# EOG090X09LQ, Proteasome subunit alpha type in Daphnia magna

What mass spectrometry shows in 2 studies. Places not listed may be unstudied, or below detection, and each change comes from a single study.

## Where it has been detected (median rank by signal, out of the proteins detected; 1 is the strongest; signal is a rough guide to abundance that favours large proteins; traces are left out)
gut | no. 530 of 5000 (1 study)
whole body | no. 610 of 4400 (1 study)
whole organism | no. 740 of 2300 (1 study)